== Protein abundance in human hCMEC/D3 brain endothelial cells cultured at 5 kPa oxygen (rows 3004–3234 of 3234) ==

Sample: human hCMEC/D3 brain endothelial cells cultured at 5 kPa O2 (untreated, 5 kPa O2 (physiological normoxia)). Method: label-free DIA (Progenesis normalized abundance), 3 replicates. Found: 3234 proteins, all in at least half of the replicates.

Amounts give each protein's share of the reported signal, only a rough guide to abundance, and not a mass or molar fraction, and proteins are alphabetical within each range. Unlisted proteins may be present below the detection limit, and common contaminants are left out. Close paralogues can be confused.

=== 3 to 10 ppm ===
AAGAB Alpha- and gamma-adaptin-binding protein p34 [Q6PD74]
ADAM8 Disintegrin and metalloproteinase domain-containing protein 8 [P78325]
AGBL4 Cytosolic carboxypeptidase 6 [Q5VU57]
ALDH9A1 4-trimethylaminobutyraldehyde dehydrogenase [P49189]
ALG13 UDP-N-acetylglucosamine transferase subunit ALG13 [Q9NP73]
AMFR E3 ubiquitin-protein ligase AMFR [Q9UKV5]
ANKRD16 Ankyrin repeat domain-containing protein 16 [Q6P6B7]
ANP32E Acidic leucine-rich nuclear phosphoprotein 32 family member E [Q9BTT0]
ARHGAP29 Rho GTPase-activating protein 29 [Q52LW3]
ARID1A AT-rich interactive domain-containing protein 1A [O14497]
ARID4B AT-rich interactive domain-containing protein 4B [Q4LE39]
ARL1 ADP-ribosylation factor-like protein 1 [P40616]
ARPC4 Actin-related protein 2/3 complex subunit 4 [P59998]
ARVCF Splicing regulator ARVCF [O00192]
ASXL2 Putative Polycomb group protein ASXL2 [Q76L83]
ATP6V1G1 V-type proton ATPase subunit G 1 [O75348]
BCKDHA 2-oxoisovalerate dehydrogenase subunit alpha, mitochondrial [P12694]
BCL2L13 Bcl-2-like protein 13 [Q9BXK5]
BECN1 Beclin-1 [Q14457]
BIVM-ERCC5 BIVM-ERCC5 readthrough [R4GMW8]
BPTF Nucleosome-remodeling factor subunit BPTF [Q12830]
BYSL Bystin [Q13895]
C9orf153 Uncharacterized protein C9orf153 [Q5TBE3]
CARD14 Caspase recruitment domain-containing protein 14 [Q9BXL6]
CASP3 Caspase-3 [P42574]
CCDC110 Coiled-coil domain-containing protein 110 [Q8TBZ0]
CCT6B T-complex protein 1 subunit zeta-2 [Q92526]
CD2AP CD2-associated protein [Q9Y5K6]
CDK12 Cyclin-dependent kinase 12 [Q9NYV4]
CEBPZ CCAAT/enhancer-binding protein zeta [Q03701]
CENPV Centromere protein V [Q7Z7K6]
CEP20 Centrosomal protein 20 [I3L4V2]
CFAP337 Cilia- and flagella-associated protein 337 [Q8IV35]
CFAP43 Cilia- and flagella-associated protein 43 [Q8NDM7]
CHERP Calcium homeostasis endoplasmic reticulum protein [Q8IWX8]
CHLSN Protein cholesin [Q9BRJ6]
CNGB1 Cyclic nucleotide-gated channel beta-1 [Q14028]
CNTN2 Contactin-2 [Q02246]
COPS3 COP9 signalosome complex subunit 3 [Q9UNS2]
DAG1 Dystroglycan 1 [Q14118]
DBF4 Protein DBF4 homolog A [Q9UBU7]
DDX23 Probable ATP-dependent RNA helicase DDX23 [Q9BUQ8]
DGKZ Diacylglycerol kinase zeta [Q13574]
DHX33 ATP-dependent RNA helicase DHX33 [Q9H6R0]
DLG5 Disks large homolog 5 [Q8TDM6]
DOHH Deoxyhypusine hydroxylase [Q9BU89]
DUS2 tRNA-dihydrouridine(20) synthase [NAD(P)+]-like [Q9NX74]
DUSP11 Dual specificity phosphatase 11 [A0A8Q3SI85]
EDARADD EDAR associated via death domain [A0A1B0GV26]
EIF1AD Probable RNA-binding protein EIF1AD [Q8N9N8]
EIF2B3 Translation initiation factor eIF2B subunit gamma [Q9NR50]
EXOC3 Exocyst complex component 3 [O60645]
EYS Protein eyes shut homolog [Q5T1H1]
FAM98B Protein FAM98B [Q52LJ0]
FBXL20 F-box and leucine rich repeat protein 20 [J3KTA1]
FDXR NADPH:adrenodoxin oxidoreductase, mitochondrial [P22570]
FKBP10 Peptidyl-prolyl cis-trans isomerase FKBP10 [Q96AY3]
FRMD8P1 Putative FERM domain-containing protein FRMD8P1 [Q9BZ68]
GARIN2 Golgi-associated RAB2 interactor protein 2 [Q8N9W8]
GFAP Glial fibrillary acidic protein [A0A1W2PR46]
GGT1 Glutathione hydrolase 1 proenzyme [P19440]
GNG12 Guanine nucleotide-binding protein G(I)/G(S)/G(O) subunit gamma-12 [Q9UBI6]
GNPDA2 Glucosamine-6-phosphate deaminase 2 [Q8TDQ7]
GOLGA1 Golgin subfamily A member 1 [Q92805]
GOLPH3L Golgi phosphoprotein 3 like [Q5T5I6]
GPC3 Glypican-3 [P51654]
GREB1L GREB1-like protein [Q9C091]
H1-6 Histone H1t [P22492]
HAGH Hydroxyacylglutathione hydrolase, mitochondrial [Q16775]
HAL Histidine ammonia-lyase [P42357]
HDAC7 Histone deacetylase 7 [Q8WUI4]
HINT2 Adenosine 5'-monophosphoramidase HINT2 [Q9BX68]
HLA-C HLA class I histocompatibility antigen, C alpha chain [P10321]
HMGB3 High mobility group protein B3 [O15347]
HNRNPAB Heterogeneous nuclear ribonucleoprotein A/B [D6R9P3]
HSP90AA2P Heat shock protein HSP 90-alpha A2 [Q14568]
HSPA14 Heat shock 70 kDa protein 14 [Q0VDF9]
ICMT Protein-S-isoprenylcysteine O-methyltransferase [O60725]
IL13RA1 Interleukin-13 receptor subunit alpha-1 [P78552]
ILK Scaffold protein ILK [Q13418]
INTS11 Integrator complex subunit 11 [Q5TA45]
INTS3 Integrator complex subunit 3 [Q68E01]
JPT1 Jupiter microtubule associated homolog 1 [Q9UK76]
KCNIP4 Kv channel-interacting protein 4 [Q6PIL6]
KIF27 Kinesin-like protein KIF27 [Q86VH2]
KLC4 Kinesin light chain 4 [Q9NSK0]
KLHL23 Kelch-like protein 23 [Q8NBE8]
LARP1B La-related protein 1B [Q659C4]
LCOR Ligand-dependent corepressor [Q96JN0]
LDHC L-lactate dehydrogenase C chain [P07864]
LZIC Protein LZIC [Q8WZA0]
MAML2 Mastermind-like protein 2 [Q8IZL2]
MAP3K11 Mitogen-activated protein kinase kinase kinase 11 [Q16584]
MAP7D2 MAP7 domain-containing protein 2 [Q96T17]
MARCHF7 E3 ubiquitin-protein ligase MARCHF7 [Q9H992]
MESD LRP chaperone MESD [Q14696]
MGARP Protein MGARP [Q8TDB4]
MGAT4C Alpha-1,3-mannosyl-glycoprotein 4-beta-N-acetylglucosaminyltransferase C [Q9UBM8]
MIA2 Melanoma inhibitory activity protein 2 [Q96PC5]
MIPOL1 Mirror-image polydactyly gene 1 protein [Q8TD10]
MRPL2 Large ribosomal subunit protein uL2m [Q5T653]
MRPS9 Small ribosomal subunit protein uS9m [P82933]
MTCL3 Microtubule cross-linking factor 3 [Q5TF21]
MTMR10 Myotubularin-related protein 10 [Q9NXD2]
MYO7A Unconventional myosin-VIIa [Q13402]
NAPB Beta-soluble NSF attachment protein [Q9H115]
NCAPH Condensin complex subunit 2 [Q15003]
NIPSNAP1 Protein NipSnap homolog 1 [Q9BPW8]
NLN Neurolysin, mitochondrial [Q9BYT8]
NLRP1 NACHT, LRR and PYD domains-containing protein 1 [Q9C000]
NOB1 RNA-binding protein NOB1 [Q9ULX3]
OTUD5 OTU domain-containing protein 5 [Q96G74]
PABPC1L2A Polyadenylate-binding protein 1-like 2 [Q5JQF8]
PBX4 Pre-B-cell leukemia transcription factor 4 [Q9BYU1]
PCCB Propionyl-CoA carboxylase beta chain, mitochondrial [C9JQS9]
PCDHA5/PCDHA1 Protocadherin alpha-5 [Q9Y5H7]
PCYT1B Choline-phosphate cytidylyltransferase B [Q9Y5K3]
PDP2 [Pyruvate dehydrogenase [acetyl-transferring]]-phosphatase 2, mitochondrial [Q9P2J9]
PDZRN3 E3 ubiquitin-protein ligase PDZRN3 [Q9UPQ7]
PEX19 Peroxisomal biogenesis factor 19 [P40855]
PLB1 Phospholipase B1, membrane-associated [Q6P1J6]
PLCB3 1-phosphatidylinositol 4,5-bisphosphate phosphodiesterase beta-3 [Q01970]
PLPBP Pyridoxal phosphate homeostasis protein [O94903]
POC1B POC1 centriolar protein homolog B [Q8TC44]
POLR3C DNA-directed RNA polymerase III subunit RPC3 [Q9BUI4]
PPARD Peroxisome proliferator-activated receptor delta [Q03181]
PPFIA4 Liprin-alpha-4 [O75335]
PPP3CC/PPP3CA Serine/threonine-protein phosphatase 2B catalytic subunit gamma isoform [P48454]
PRKAG1 5'-AMP-activated protein kinase subunit gamma-1 [P54619]
PRKRIP1 PRKR-interacting protein 1 [Q9H875]
PSMF1 Proteasome inhibitor PI31 subunit [Q92530]
PYCR1 Pyrroline-5-carboxylate reductase 1, mitochondrial [P32322]
RAB11FIP5 Rab11 family-interacting protein 5 [Q9BXF6]
RAC1/RAC3 Ras-related C3 botulinum toxin substrate 1 [P63000]
RNF121 E3 ubiquitin ligase RNF121 [Q9H920]
RNF6 E3 ubiquitin-protein ligase RNF6 [Q9Y252]
RPS10-NUDT3 Small ribosomal subunit protein eS10 [A0A1W2PQS6]
RPS26/RPS26P11 Small ribosomal subunit protein eS26 [P62854]
RSPH3 Radial spoke head protein 3 homolog [Q86UC2]
SAMD15 Sterile alpha motif domain-containing protein 15 [Q9P1V8]
SAP18 Histone deacetylase complex subunit SAP18 [O00422]
SCN7A Sodium channel protein type 7 subunit alpha [Q01118]
SEC62 Translocation protein SEC62 [Q99442]
SEL1L Protein sel-1 homolog 1 [Q9UBV2]
SEPTIN1 Septin-1 [Q8WYJ6]
SEPTIN6 Septin-6 [Q14141]
SGPL1 Sphingosine-1-phosphate lyase 1 [O95470]
SKIC3 Superkiller complex protein 3 [Q6PGP7]
SMC5 Structural maintenance of chromosomes protein 5 [Q8IY18]
SRSF5 Serine/arginine-rich splicing factor 5 [Q13243]
STAMBP STAM-binding protein [O95630]
SUZ12 Polycomb protein SUZ12 [Q15022]
SYN2 Synapsin-2 [Q92777]
TAX1BP1 Tax1-binding protein 1 [Q86VP1]
TBCC Tubulin-specific chaperone C [Q15814]
TCERG1 Transcription elongation regulator 1 [O14776]
TES Testin [Q9UGI8]
THUMPD1 THUMP domain-containing protein 1 [Q9NXG2]
TLL1 Tolloid-like protein 1 [O43897]
TMCO1 Calcium load-activated calcium channel [Q9UM00]
TMEM205 Transmembrane protein 205 [Q6UW68]
TPGS1 Tubulin polyglutamylase complex subunit 1 [Q6ZTW0]
TRIM46 Tripartite motif-containing protein 46 [Q7Z4K8]
TTC13 Tetratricopeptide repeat protein 13 [Q8NBP0]
TTLL7 Tubulin polyglutamylase TTLL7 [Q6ZT98]
UFSP2 Ufm1-specific protease 2 [Q9NUQ7]
VPS50 Syndetin [Q96JG6]
WDR11 WD repeat-containing protein 11 [Q9BZH6]
WDR82 WD repeat-containing protein 82 [Q6UXN9]
XIAP E3 ubiquitin-protein ligase XIAP [P98170]
XPO7 Exportin-7 [Q9UIA9]
ZNF233 Zinc finger protein 233 [A6NK53]
ZNF333 Zinc finger protein 333 [Q96JL9]
ZNF622 Cytoplasmic 60S subunit biogenesis factor ZNF622 [Q969S3]
ZRANB3 DNA annealing helicase and endonuclease ZRANB3 [Q5FWF4]

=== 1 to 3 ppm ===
ABHD10 Palmitoyl-protein thioesterase ABHD10, mitochondrial [Q9NUJ1]
ATAD2 ATPase family AAA domain-containing protein 2 [Q6PL18]
ATP5ME ATP synthase F(0) complex subunit e, mitochondrial [P56385]
BRD10 Uncharacterized bromodomain-containing protein 10 [Q5HYC2]
C3 Complement C3 [P01024]
CCDC141 Coiled-coil domain-containing protein 141 [Q6ZP82]
CCDC15 Coiled-coil domain-containing protein 15 [Q0P6D6]
CDK16 Cyclin-dependent kinase 16 [Q00536]
CFAP54 Cilia- and flagella-associated protein 54 [Q96N23]
COL18A1 Collagen alpha-1(XVIII) chain [P39060]
COPS6 COP9 signalosome complex subunit 6 [Q7L5N1]
CRACR2B EF-hand calcium-binding domain-containing protein 4A [Q8N4Y2]
DCTN1 Dynactin subunit 1 [Q14203]
DDX60L Probable ATP-dependent RNA helicase DDX60-like [Q5H9U9]
DEUP1 Deuterosome assembly protein 1 [Q05D60]
EDAR Tumor necrosis factor receptor superfamily member EDAR [Q9UNE0]
FAM117B Protein FAM117B [Q6P1L5]
GAD1 Glutamate decarboxylase 1 [Q99259]
GLYR1 Cytokine-like nuclear factor N-PAC [K7EMM8]
GTF3C3 General transcription factor 3C polypeptide 3 [Q9Y5Q9]
KIF20B Kinesin-like protein KIF20B [Q96Q89]
KLC3 Kinesin light chain 3 [Q6P597]
LRCH3 DISP complex protein LRCH3 [Q96II8]
LRP1 LDL receptor related protein 1 [Q6PJ72]
LYPLA1 Acyl-protein thioesterase 1 [O75608]
MAEA E3 ubiquitin-protein transferase MAEA [Q7L5Y9]
MASP2 MBL associated serine protease 2 [A0A8V8TQL6]
MBD1 Methyl-CpG binding domain protein 1 [A0A994J7H0]
MED24 Mediator of RNA polymerase II transcription subunit 24 [O75448]
OAS1 2'-5'-oligoadenylate synthase 1 [P00973]
PER3 Period circadian protein homolog 3 [P56645]
PRDM11 PR/SET domain 11 [A0A087WWZ6]
PTPN11 Tyrosine-protein phosphatase non-receptor type 11 [Q06124]
RUBCNL Protein associated with UVRAG as autophagy enhancer [Q9H714]
RUSC1 AP-4 complex accessory subunit RUSC1 [Q9BVN2]
SBF2 Myotubularin-related protein 13 [Q86WG5]
SSR3 Translocon-associated protein subunit gamma [Q9UNL2]
TANC2 Protein TANC2 [Q9HCD6]
TOM1 Target of Myb1 membrane trafficking protein [O60784]
TUBG1/TUBG2 Tubulin gamma-1 chain [P23258]
UBE2L6 Ubiquitin/ISG15-conjugating enzyme E2 L6 [O14933]
ZNF3 Zinc finger protein 3 [Q86U76]

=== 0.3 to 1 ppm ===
ADK Adenosine kinase [P55263]
BIRC3 Baculoviral IAP repeat-containing protein 3 [Q13489]
CUSTOS Protein CUSTOS [Q96C57]
ILVBL 2-hydroxyacyl-CoA lyase 2 [A1L0T0]
MMP8 Neutrophil collagenase [P22894]
MTUS2 Microtubule-associated tumor suppressor candidate 2 [Q5JR59]
MYH8 Myosin-8 [P13535]
PMPCA Mitochondrial-processing peptidase subunit alpha [Q10713]
TATDN3 Deoxyribonuclease TATDN3 [Q17R31]
TMEM260 Protein O-mannosyl-transferase TMEM260 [Q9NX78]
TUBB1 Tubulin beta-1 chain [Q9H4B7]

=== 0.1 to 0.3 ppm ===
NLRP2 NACHT, LRR and PYD domains-containing protein 2 [Q9NX02]
PCDHGC3 Protocadherin gamma-C3 [Q9UN70]

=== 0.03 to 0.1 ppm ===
ZNF827 Zinc finger protein 827 [Q17R98]